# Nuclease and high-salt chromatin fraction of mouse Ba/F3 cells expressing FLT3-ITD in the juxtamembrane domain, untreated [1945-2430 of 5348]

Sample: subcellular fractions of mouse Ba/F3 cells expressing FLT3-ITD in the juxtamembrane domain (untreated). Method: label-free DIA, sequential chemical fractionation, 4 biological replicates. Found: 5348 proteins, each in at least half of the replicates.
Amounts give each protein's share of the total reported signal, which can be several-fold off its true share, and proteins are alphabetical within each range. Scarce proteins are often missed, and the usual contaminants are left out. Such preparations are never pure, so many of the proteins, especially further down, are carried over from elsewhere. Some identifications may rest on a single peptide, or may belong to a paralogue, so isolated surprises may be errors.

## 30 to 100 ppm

| gene name | name |
| --- | --- |
| Abcb10 | ATP-binding cassette sub-family B member 10, mitochondrial |
| Abcd1 | ATP-binding cassette sub-family D member 1 |
| Acad8 | Isobutyryl-CoA dehydrogenase, mitochondrial |
| Acsl1 | Long-chain-fatty-acid--CoA ligase 1 |
| Actn1 | Alpha-actinin-1 |
| Actn4 | Alpha-actinin-4 |
| Actr8 | Actin-related protein 8 |
| Adar | Double-stranded RNA-specific adenosine deaminase |
| Agpat2 | 1-acyl-sn-glycerol-3-phosphate acyltransferase beta |
| Agpat5 | 1-acyl-sn-glycerol-3-phosphate acyltransferase epsilon |
| Akap1 | A-kinase anchor protein 1, mitochondrial |
| Aldh6a1 | Methylmalonate-semialdehyde/malonate-semialdehyde dehydrogenase [acylating], mitochondrial |
| Alg2 | Alpha-1,3/1,6-mannosyltransferase ALG2 |
| Alg3 | Dol-P-Man:Man(5)GlcNAc(2)-PP-Dol alpha-1,3-mannosyltransferase |
| Alg9 | Alpha-1,2-mannosyltransferase ALG9 |
| Alyref2 | Aly/REF export factor 2 |
| Amfr | E3 ubiquitin-protein ligase AMFR |
| Angpt1 | Angiopoietin-1 |
| Anln | Anillin |
| Arfgap2 | ADP-ribosylation factor GTPase-activating protein 2 |
| Arhgap17 | Rho GTPase-activating protein 17 |
| Arhgdia | Rho GDP-dissociation inhibitor 1 |
| Arhgef1 | Rho guanine nucleotide exchange factor 1 |
| Arid4a | AT-rich interactive domain-containing protein 4A |
| Arid4b | AT-rich interactive domain-containing protein 4B |
| Arl6ip4 | ADP-ribosylation factor-like protein 6-interacting protein 4 |
| Armc1 | Armadillo repeat-containing protein 1 |
| Atr | Serine/threonine-protein kinase ATR |
| B2m | Beta-2-microglobulin |
| B3galt6 | Beta-1,3-galactosyltransferase 6 |
| Banp | Protein BANP |
| Baz2a | Bromodomain adjacent to zinc finger domain protein 2A |
| Bclaf3 | BCLAF1 and THRAP3 family member 3 |
| Brms1l | Breast cancer metastasis-suppressor 1-like protein |
| Bzw2 |  |
| C1d | Nuclear nucleic acid-binding protein C1D |
| Cactin | Splicing factor Cactin |
| Cbr4 | 3-oxoacyl-[acyl-carrier-protein] reductase |
| Ccnt1 | Cyclin-T1 |
| Cct7 | T-complex protein 1 subunit eta |
| Cd68 | Macrosialin |
| Cdk2 | Cyclin-dependent kinase 2 |
| Cdk7 | Cyclin-dependent kinase 7 |
| Cenpe | Centromere-associated protein E |
| Cetn2 | Centrin-2 |
| Chmp4b | Charged multivesicular body protein 4b |
| Ciz1 |  |
| Clcc1 | Chloride channel CLIC-like protein 1 |
| Clic1 | Chloride intracellular channel protein 1 |
| Clptm1l | Lipid scramblase CLPTM1L |
| Cnot10 | CCR4-NOT transcription complex subunit 10 |
| Copg1 | Coatomer subunit gamma-1 |
| Cox7c | Cytochrome c oxidase subunit 7C, mitochondrial |
| Cpne2 | Copine-2 |
| Crat | Carnitine O-acetyltransferase |
| Cse1l | Exportin-2 |
| Csnk1d | Casein kinase I isoform delta |
| Csrp1 | Cysteine and glycine-rich protein 1 |
| Ctdnep1 | CTD nuclear envelope phosphatase 1 |
| Ctsb | Cathepsin B |
| Cul4b | Cullin-4B |
| Cwc22 | Pre-mRNA-splicing factor CWC22 homolog |
| Cwf19l1 | CWF19-like protein 1 |
| Cxxc5 | CXXC-type zinc finger protein 5 |
| Cyp51a1 | Lanosterol 14-alpha demethylase |
| Dcaf13 | DDB1- and CUL4-associated factor 13 |
| Dctn1 | Dynactin subunit 1 |
| Dctn4 | Dynactin subunit 4 |
| Dlg1 | Disks large homolog 1 |
| Dnajb6 | DnaJ homolog subfamily B member 6 |
| Dnajc1 | DnaJ homolog subfamily C member 1 |
| Dut | Deoxyuridine 5'-triphosphate nucleotidohydrolase |
| Ecsit | Evolutionarily conserved signaling intermediate in Toll pathway, mitochondrial |
| Eefsec | Selenocysteine-specific elongation factor |
| Ehd1 | EH domain-containing protein 1 |
| Elf2 | ETS-related transcription factor Elf-2 |
| Elmsan1 |  |
| Eloa | Elongin-A |
| Eloc | Elongin-C |
| Elovl1 | Very long chain fatty acid elongase 1 |
| Epb41 | Protein 4.1 |
| Eppk1 | Epiplakin |
| Eprs |  |
| Eral1 | GTPase Era, mitochondrial |
| Erg28 | Ergosterol biosynthetic protein 28 homolog |
| Erlec1 | Endoplasmic reticulum lectin 1 |
| Erlin1 | Erlin-1 |
| Fam78b | Protein FAM78B |
| Fancd2 | Fanconi anemia group D2 protein homolog |
| Fanci | Fanconi anemia group I protein homolog |
| Farsa | Phenylalanine--tRNA ligase alpha subunit |
| Fbxo38 | F-box only protein 38 |
| Fgfr1op2 | FGFR1 oncogene partner 2 homolog |
| Fkbp1a | Peptidyl-prolyl cis-trans isomerase FKBP1A |
| Fli1 | Friend leukemia integration 1 transcription factor |
| Flnb | Filamin-B |
| Flywch1 | FLYWCH-type zinc finger-containing protein 1 |
| Fosl2 | Fos-related antigen 2 |
| Fxr2 | RNA-binding protein FXR2 |
| Gak | Cyclin-G-associated kinase |
| Galnt6 | Polypeptide N-acetylgalactosaminyltransferase 6 |
| Gatad1 | GATA zinc finger domain-containing protein 1 |
| Ggh | Gamma-glutamyl hydrolase |
| Gm340 |  |
| Gnpat | Dihydroxyacetone phosphate acyltransferase |
| Golga1 | Golgin subfamily A member 1 |
| Golph3 | Golgi phosphoprotein 3 |
| Golph3l | Golgi phosphoprotein 3-like |
| Grn | Progranulin |
| Grpel1 | GrpE protein homolog 1, mitochondrial |
| Grsf1 | G-rich sequence factor 1 |
| Gse1 | Genetic suppressor element 1 |
| Gsn | Gelsolin |
| Gtf2b | Transcription initiation factor IIB |
| Gtf2f2 | General transcription factor IIF subunit 2 |
| Gtf2h1 | General transcription factor IIH subunit 1 |
| Gtf3c5 | General transcription factor 3C polypeptide 5 |
| H2-D1 |  |
| Hcls1 | Hematopoietic lineage cell-specific protein |
| Hm13 | Signal peptide peptidase |
| Hmox1 | Heme oxygenase 1 |
| Hsph1 | Heat shock protein 105 kDa |
| Iars2 | Isoleucine--tRNA ligase, mitochondrial |
| Impdh2 | Inosine-5'-monophosphate dehydrogenase 2 |
| Ing1 | Inhibitor of growth protein 1 |
| Ing4 | Inhibitor of growth protein 4 |
| Ing5 | Inhibitor of growth protein 5 |
| Ino80c | INO80 complex subunit C |
| Irf2 | Interferon regulatory factor 2 |
| Iscu | Iron-sulfur cluster assembly enzyme ISCU |
| Itgb1 | Integrin beta-1 |
| Itgb2 | Integrin beta-2 |
| Itpr3 | Inositol 1,4,5-trisphosphate-gated calcium channel ITPR3 |
| Jade1 | Protein Jade-1 |
| Jade2 | E3 ubiquitin-protein ligase Jade-2 |
| Kat6a | Histone acetyltransferase KAT6A |
| Kat6b | Histone acetyltransferase KAT6B |
| Kdelc1 |  |
| Kdm4a | Lysine-specific demethylase 4A |
| Kdm6a | Lysine-specific demethylase 6A |
| Kif11 | Kinesin-like protein KIF11 |
| Kif4 | Chromosome-associated kinesin KIF4 |
| Kmt5c | Histone-lysine N-methyltransferase KMT5C |
| Lactb | Serine beta-lactamase-like protein LACTB, mitochondrial |
| Larp4b | La-related protein 4B |
| Lclat1 | Lysocardiolipin acyltransferase 1 |
| Leng8 | Leukocyte receptor cluster member 8 homolog |
| Lims1 | LIM and senescent cell antigen-like-containing domain protein 1 |
| Lman2l | VIP36-like protein |
| Lnpk | Endoplasmic reticulum junction formation protein lunapark |
| Lonp2 | Lon protease homolog 2, peroxisomal |
| Lrch4 | Leucine-rich repeat and calponin homology domain-containing protein 4 |
| Lsm12 | Protein LSM12 |
| Lyrm4 | LYR motif-containing protein 4 |
| M6pr | Cation-dependent mannose-6-phosphate receptor |
| Mad2l1bp | MAD2L1-binding protein |
| Man1b1 | Endoplasmic reticulum mannosyl-oligosaccharide 1,2-alpha-mannosidase |
| Mat2a | S-adenosylmethionine synthase isoform type-2 |
| Mbip | MAP3K12-binding inhibitory protein 1 |
| Mboat7 | Membrane-bound acylglycerophosphatidylinositol O-acyltransferase MBOAT7 |
| Mcm3ap | Germinal-center associated nuclear protein |
| Med23 | Mediator of RNA polymerase II transcription subunit 23 |
| Med27 | Mediator of RNA polymerase II transcription subunit 27 |
| Med28 | Mediator of RNA polymerase II transcription subunit 28 |
| Micu2 | Calcium uptake protein 2, mitochondrial |
| Mllt1 |  |
| Mmtag2 | Multiple myeloma tumor-associated protein 2 homolog |
| Mnat1 | CDK-activating kinase assembly factor MAT1 |
| Mpc2 | Mitochondrial pyruvate carrier 2 |
| Mphosph6 | M-phase phosphoprotein 6 |
| Mrpl18 | Large ribosomal subunit protein uL18m |
| Mrpl2 | Large ribosomal subunit protein uL2m |
| Mrpl22 | Large ribosomal subunit protein uL22m |
| Mrpl49 | Large ribosomal subunit protein mL49 |
| Mrpl53 | Large ribosomal subunit protein mL53 |
| Mrpl55 | Large ribosomal subunit protein mL55 |
| Mrps10 | Small ribosomal subunit protein uS10m |
| Mrps12 | Small ribosomal subunit protein uS12m |
| Mrps25 | Small ribosomal subunit protein mS25 |
| Mrps31 | Small ribosomal subunit protein mS31 |
| Mrps5 | Small ribosomal subunit protein uS5m |
| Msl2 | E3 ubiquitin-protein ligase MSL2 |
| Mtif2 | Translation initiation factor IF-2, mitochondrial |
| Mtnd1 | NADH-ubiquinone oxidoreductase chain 1 |
| Mtnd5 | NADH-ubiquinone oxidoreductase chain 5 |
| Myl6 | Myosin light polypeptide 6 |
| Myo9b | Unconventional myosin-IXb |
| Naa20 | N-alpha-acetyltransferase 20 |
| Nars |  |
| Nbn | Nibrin |
| Ncapg2 | Condensin-2 complex subunit G2 |
| Necap2 | Adaptin ear-binding coat-associated protein 2 |
| Nelfcd | Negative elongation factor D |
| Nfe2 | Transcription factor NF-E2 45 kDa subunit |
| Nfrkb | Nuclear factor related to kappa-B-binding protein |
| Ngp | Neutrophilic granule protein |
| Nmt1 | Glycylpeptide N-tetradecanoyltransferase 1 |
| Nol11 | Nucleolar protein 11 |
| Nosip | Nitric oxide synthase-interacting protein |
| Nsd3 | Histone-lysine N-methyltransferase NSD3 |
| Nsl1 | Kinetochore-associated protein NSL1 homolog |
| Nubpl | Iron-sulfur cluster transfer protein NUBPL |
| Ogfod3 | 2-oxoglutarate and iron-dependent oxygenase domain-containing protein 3 |
| Opa3 | Optic atrophy 3 protein homolog |
| Paics | Bifunctional phosphoribosylaminoimidazole carboxylase/phosphoribosylaminoimidazole succinocarboxamide synthetase |
| Parp2 | Poly [ADP-ribose] polymerase 2 |
| Pcca | Propionyl-CoA carboxylase alpha chain, mitochondrial |
| Pdcd6 | Programmed cell death protein 6 |
| Pex16 | Peroxisomal membrane protein PEX16 |
| Pex6 | Peroxisomal ATPase PEX6 |
| Phf20l1 | PHD finger protein 20-like protein 1 |
| Pi4ka | Phosphatidylinositol 4-kinase alpha |
| Picalm | Phosphatidylinositol-binding clathrin assembly protein |
| Pin4 | Peptidyl-prolyl cis-trans isomerase NIMA-interacting 4 |
| Pld3 | 5'-3' exonuclease PLD3 |
| Plod1 | Procollagen-lysine,2-oxoglutarate 5-dioxygenase 1 |
| Plpbp | Pyridoxal phosphate homeostasis protein |
| Pmpca | Mitochondrial-processing peptidase subunit alpha |
| Pola1 | DNA polymerase alpha catalytic subunit |
| Pold3 | DNA polymerase delta subunit 3 |
| Polr2f | DNA-directed RNA polymerases I, II, and III subunit RPABC2 |
| Por | NADPH--cytochrome P450 reductase |
| Ppp2r1b | Serine/threonine-protein phosphatase 2A 65 kDa regulatory subunit A beta isoform |
| Prcc |  |
| Prdm10 | PR domain zinc finger protein 10 |
| Prelid1 | PRELI domain-containing protein 1, mitochondrial |
| Prim1 | DNA primase small subunit |
| Prpf18 | Pre-mRNA-splicing factor 18 |
| Prr11 | Proline-rich protein 11 |
| Psap | Prosaposin |
| Psma3 | Proteasome subunit alpha type-3 |
| Psma6 | Proteasome subunit alpha type-6 |
| Psmc1 | 26S proteasome regulatory subunit 4 |
| Psmc2 | 26S proteasome regulatory subunit 7 |
| Psmd4 | 26S proteasome non-ATPase regulatory subunit 4 |
| Psmd7 | 26S proteasome non-ATPase regulatory subunit 7 |
| Ptcd2 | Pentatricopeptide repeat-containing protein 2, mitochondrial |
| Pum1 | Pumilio homolog 1 |
| Pum2 | Pumilio homolog 2 |
| Pwwp3a | PWWP domain-containing DNA repair factor 3A |
| Qrsl1 | Glutamyl-tRNA(Gln) amidotransferase subunit A, mitochondrial |
| Rab14 | Ras-related protein Rab-14 |
| Rab1b | Ras-related protein Rab-1B |
| Rab33b | Ras-related protein Rab-33B |
| Rab44 | Ras-related protein Rab-44 |
| Rab8a | Ras-related protein Rab-8A |
| Rac1 | Ras-related C3 botulinum toxin substrate 1 |
| Rad51ap1 | RAD51-associated protein 1 |
| Rai1 | Retinoic acid-induced protein 1 |
| Ralb | Ras-related protein Ral-B |
| Rcc1l | RCC1-like G exchanging factor-like protein |
| Rcor2 | REST corepressor 2 |
| Rfx1 | MHC class II regulatory factor RFX1 |
| Rhot1 | Mitochondrial Rho GTPase 1 |
| Rmdn3 | Regulator of microtubule dynamics protein 3 |
| Rnaseh2b | Ribonuclease H2 subunit B |
| Rnf40 | E3 ubiquitin-protein ligase BRE1B |
| Rnpc3 | RNA-binding region-containing protein 3 |
| Rrp1 | Ribosomal RNA processing protein 1 homolog A |
| Rsbn1 | Lysine-specific demethylase 9 |
| Rsrc2 | Arginine/serine-rich coiled-coil protein 2 |
| Sap30l | Histone deacetylase complex subunit SAP30L |
| Satb1 | DNA-binding protein SATB1 |
| Scaf1 | Splicing factor, arginine/serine-rich 19 |
| Sec13 | Protein SEC13 homolog |
| Sec24c |  |
| Sep-06 |  |
| Sertad2 | SERTA domain-containing protein 2 |
| Setd1a | Histone-lysine N-methyltransferase SETD1A |
| Sinhcaf | SIN3-HDAC complex-associated factor |
| Slc25a13 | Electrogenic aspartate/glutamate antiporter SLC25A13, mitochondrial |
| Slc25a17 | Peroxisomal membrane protein PMP34 |
| Slc30a7 | Zinc transporter 7 |
| Slc35e1 | Solute carrier family 35 member E1 |
| Slc39a7 | Zinc transporter SLC39A7 |
| Slc4a1ap |  |
| Spn | Leukosialin |
| Spty2d1 | Protein SPT2 homolog |
| Srp19 | Signal recognition particle 19 kDa protein |
| Stau1 | Double-stranded RNA-binding protein Staufen homolog 1 |
| Sugt1 | Protein SGT1 homolog |
| Sumo2 | Small ubiquitin-related modifier 2 |
| Supt7l | STAGA complex 65 subunit gamma |
| Surf4 | Surfeit locus protein 4 |
| Syne2 | Nesprin-2 |
| Taf3 | Transcription initiation factor TFIID subunit 3 |
| Tamm41 | Phosphatidate cytidylyltransferase, mitochondrial |
| Tbl1x | F-box-like/WD repeat-containing protein TBL1X |
| Tbl1xr1 | F-box-like/WD repeat-containing protein TBL1XR1 |
| Tec | Tyrosine-protein kinase Tec |
| Tefm | Transcription elongation factor, mitochondrial |
| Tfdp1 | Transcription factor Dp-1 |
| Tfrc | Transferrin receptor protein 1 |
| Timm10 | Mitochondrial import inner membrane translocase subunit Tim10 |
| Timm21 | Mitochondrial import inner membrane translocase subunit Tim21 |
| Timm29 | Mitochondrial import inner membrane translocase subunit Tim29 |
| Timm8a1 | Mitochondrial import inner membrane translocase subunit Tim8 A |
| Tln1 | Talin-1 |
| Tmem126a | Transmembrane protein 126A |
| Tmem209 | Transmembrane protein 209 |
| Trabd | TraB domain-containing protein |
| Tram1 | Translocating chain-associated membrane protein 1 |
| Trim33 | E3 ubiquitin-protein ligase TRIM33 |
| Trim6 | Tripartite motif-containing protein 6 |
| Tspo | Translocator protein |
| Ttf1 | Transcription termination factor 1 |
| Tuba8 | Tubulin alpha-8 chain |
| Txndc5 | Thioredoxin domain-containing protein 5 |
| U2af1l4 | Splicing factor U2AF 26 kDa subunit |
| Ube2l3 | Ubiquitin-conjugating enzyme E2 L3 |
| Ubn2 | Ubinuclein-2 |
| Ubqln1 | Ubiquilin-1 |
| Vps29 | Vacuolar protein sorting-associated protein 29 |
| Vps72 | Vacuolar protein sorting-associated protein 72 homolog |
| Wac | WW domain-containing adapter protein with coiled-coil |
| Wdr12 | Ribosome biogenesis protein WDR12 |
| Wdr83 | WD repeat domain-containing protein 83 |
| Wwox | WW domain-containing oxidoreductase |
| Xrcc5 | X-ray repair cross-complementing protein 5 |
| Yju2 | Splicing factor YJU2 |
| Zcchc17 | Zinc finger CCHC domain-containing protein 17 |
| Zcchc9 | Zinc finger CCHC domain-containing protein 9 |
| Zfc3h1 |  |
| Zfp444 |  |
| Zfp91 | E3 ubiquitin-protein ligase ZFP91 |
| Zfpl1 | Zinc finger protein-like 1 |
| Zfpm1 | Zinc finger protein ZFPM1 |
| Zmynd8 |  |
| Znf22 | Zinc finger protein 22 |
| Znf687 | Zinc finger protein 687 |
| Znf800 | Zinc finger protein 800 |
| Zranb2 | Zinc finger Ran-binding domain-containing protein 2 |

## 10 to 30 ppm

| gene | protein |
| --- | --- |
| Acly | ATP-citrate synthase |
| Adh5 | Alcohol dehydrogenase class-3 |
| Adnp2 | Activity-dependent neuroprotector homeobox protein 2 |
| Akap8 | A-kinase anchor protein 8 |
| Anapc16 | Anaphase-promoting complex subunit 16 |
| Ankle2 | Ankyrin repeat and LEM domain-containing protein 2 |
| Ap1b1 | AP-1 complex subunit beta-1 |
| Ap1m1 | AP-1 complex subunit mu-1 |
| Atf7 | Cyclic AMP-dependent transcription factor ATF-7 |
| Bmi1 | Polycomb complex protein BMI-1 |
| C1galt1 | Glycoprotein-N-acetylgalactosamine 3-beta-galactosyltransferase 1 |
| Ccdc58 |  |
| Ccnb2 | G2/mitotic-specific cyclin-B2 |
| Cdc16 | Cell division cycle protein 16 homolog |
| Cdc37 | Hsp90 co-chaperone Cdc37 |
| Cenpq | Centromere protein Q |
| Cenpt | Centromere protein T |
| Cers6 | Ceramide synthase 6 |
| Chid1 | Chitinase domain-containing protein 1 |
| Chtf18 | Chromosome transmission fidelity protein 18 homolog |
| Chtf8 | Chromosome transmission fidelity protein 8 homolog |
| Clip1 | CAP-Gly domain-containing linker protein 1 |
| Cyb561d2 | Transmembrane reductase CYB561D2 |
| Cyfip2 | Cytoplasmic FMR1-interacting protein 2 |
| Ddx55 | ATP-dependent RNA helicase DDX55 |
| Dhrs7 | Dehydrogenase/reductase SDR family member 7 |
| Dhx30 | ATP-dependent RNA helicase DHX30 |
| Dlgap5 | Disks large-associated protein 5 |
| Dsn1 | Kinetochore-associated protein DSN1 homolog |
| Dtd1 | D-aminoacyl-tRNA deacylase 1 |
| Elmo1 | Engulfment and cell motility protein 1 |
| Emc10 | ER membrane protein complex subunit 10 |
| Endod1 | Endonuclease domain-containing 1 protein |
| Epx | Eosinophil peroxidase |
| Esrra | Steroid hormone receptor ERR1 |
| Extl2 | Exostosin-like 2 |
| Fasn | Fatty acid synthase |
| Foxk1 | Forkhead box protein K1 |
| Foxp1 | Forkhead box protein P1 |
| Fth1 | Ferritin heavy chain |
| Ftl1 | Ferritin light chain 1 |
| Gnas |  |
| Gnb1 | Guanine nucleotide-binding protein G(I)/G(S)/G(T) subunit beta-1 |
| Gosr1 | Golgi SNAP receptor complex member 1 |
| Gpi | Glucose-6-phosphate isomerase |
| Guf1 | Translation factor Guf1, mitochondrial |
| Gys1 | Glycogen [starch] synthase, muscle |
| Hdgfl2 | Hepatoma-derived growth factor-related protein 2 |
| Heatr3 | HEAT repeat-containing protein 3 |
| Hip1 | Huntingtin-interacting protein 1 |
| Hmmr | Hyaluronan mediated motility receptor |
| Ice1 | Little elongation complex subunit 1 |
| Ifi35 | Interferon-induced 35 kDa protein homolog |
| Ikzf1 | DNA-binding protein Ikaros |
| Ino80b | INO80 complex subunit B |
| Iqgap1 | Ras GTPase-activating-like protein IQGAP1 |
| Isy1 | Pre-mRNA-splicing factor ISY1 homolog |
| Jmjd1c | Probable JmjC domain-containing histone demethylation protein 2C |
| Kdm1b | Lysine-specific histone demethylase 1B |
| Kras | GTPase KRas |
| Lrp1b | Low-density lipoprotein receptor-related protein 1B |
| Marf1 | Meiosis regulator and mRNA stability factor 1 |
| Mark2 | Serine/threonine-protein kinase MARK2 |
| Mau2 | MAU2 chromatid cohesion factor homolog |
| Med10 | Mediator of RNA polymerase II transcription subunit 10 |
| Med19 | Mediator of RNA polymerase II transcription subunit 19 |
| Med25 | Mediator of RNA polymerase II transcription subunit 25 |
| Med30 | Mediator of RNA polymerase II transcription subunit 30 |
| Mettl14 | N(6)-adenosine-methyltransferase non-catalytic subunit METTL14 |
| Mettl3 | N(6)-adenosine-methyltransferase catalytic subunit METTL3 |
| Mpp6 |  |
| Mrpl10 | Large ribosomal subunit protein uL10m |
| Mrpl28 | Large ribosomal subunit protein bL28m |
| Mrpl30 | Large ribosomal subunit protein uL30m |
| Mrpl44 | Large ribosomal subunit protein mL44 |
| Mrps14 | Small ribosomal subunit protein uS14m |
| Mrps21 | Small ribosomal subunit protein bS21m |
| Mrps33 | Small ribosomal subunit protein mS33 |
| Mtrf1l | Peptide chain release factor 1-like, mitochondrial |
| Nbas |  |
| Nckap1l | Nck-associated protein 1-like |
| Ndufaf3 | NADH dehydrogenase [ubiquinone] 1 alpha subcomplex assembly factor 3 |
| Nelfb | Negative elongation factor B |
| Nepro | Nucleolus and neural progenitor protein |
| Nfix | Nuclear factor 1 X-type |
| Nkapd1 |  |
| Nme6 | Nucleoside diphosphate kinase 6 |
| Nploc4 | Nuclear protein localization protein 4 homolog |
| Nupl2 |  |
| Osbp | Oxysterol-binding protein 1 |
| Pbdc1 | Protein PBDC1 |
| Pcf11 | Pre-mRNA cleavage complex 2 protein Pcf11 |
| Pdlim7 | PDZ and LIM domain protein 7 |
| Pfdn6 | Prefoldin subunit 6 |
| Phc3 | Polyhomeotic-like protein 3 |
| Pi4k2a | Phosphatidylinositol 4-kinase type 2-alpha |
| Pigg |  |
| Pinx1 | PIN2/TERF1-interacting telomerase inhibitor 1 |
| Plpp6 | Polyisoprenoid diphosphate/phosphate phosphohydrolase PLPP6 |
| Pola2 | DNA polymerase alpha subunit B |
| Polrmt | DNA-directed RNA polymerase, mitochondrial |
| Prdm2 |  |
| Prdx4 | Peroxiredoxin-4 |
| Prim2 | DNA primase large subunit |
| Prkrip1 | PRKR-interacting protein 1 |
| Prmt5 | Protein arginine N-methyltransferase 5 |
| Psma2 | Proteasome subunit alpha type-2 |
| Psmb2 | Proteasome subunit beta type-2 |
| Psmb4 | Proteasome subunit beta type-4 |
| Psmc5 | 26S proteasome regulatory subunit 8 |
| Psmd11 | 26S proteasome non-ATPase regulatory subunit 11 |
| Rac2 | Ras-related C3 botulinum toxin substrate 2 |
| Rbm15b | Putative RNA-binding protein 15B |
| Rdh13 | Retinol dehydrogenase 13 |
| Rest | RE1-silencing transcription factor |
| Rev1 | DNA repair protein REV1 |
| Rhog | Rho-related GTP-binding protein RhoG |
| Ric8b | Chaperone Ric-8B |
| Rnf126 | E3 ubiquitin-protein ligase RNF126 |
| Rsrp1 | Arginine/serine-rich protein 1 |
| Sdcbp | Syntenin-1 |
| Sep-11 |  |
| Sfxn2 | Sideroflexin-2 |
| Slc27a4 | Long-chain fatty acid transport protein 4 |
| Spg7 | Mitochondrial inner membrane m-AAA protease component paraplegin |
| St13 | Hsc70-interacting protein |
| Strn4 | Striatin-4 |
| Stub1 | E3 ubiquitin-protein ligase CHIP |
| Sun1 | SUN domain-containing protein 1 |
| Taf8 | Transcription initiation factor TFIID subunit 8 |
| Tcf12 | Transcription factor 12 |
| Timeless | Protein timeless homolog |
| Tm9sf2 | Transmembrane 9 superfamily member 2 |
| Tmed4 | Transmembrane emp24 domain-containing protein 4 |
| Tmem186 | Transmembrane protein 186 |
| Traf3ip3 | TRAF3-interacting JNK-activating modulator |
| Trim24 | Transcription intermediary factor 1-alpha |
| Usf1 | Upstream stimulatory factor 1 |
| Usp14 | Ubiquitin carboxyl-terminal hydrolase 14 |
| Vasp | Vasodilator-stimulated phosphoprotein |
| Vps13a | Intermembrane lipid transfer protein VPS13A |
| Vps26a | Vacuolar protein sorting-associated protein 26A |
| Vps39 | Vam6/Vps39-like protein |
| Vps45 | Vacuolar protein sorting-associated protein 45 |
| Vti1b | Vesicle transport through interaction with t-SNAREs homolog 1B |
| Wars |  |
| Wasf2 | Actin-binding protein WASF2 |
| Wdr1 | WD repeat-containing protein 1 |
| Yeats2 | YEATS domain-containing protein 2 |
| Yeats4 | YEATS domain-containing protein 4 |
| Yipf5 | Protein YIPF5 |
| Zbtb33 | Transcriptional regulator Kaiso |
| Zfp654 |  |
| Znf207 | BUB3-interacting and GLEBS motif-containing protein ZNF207 |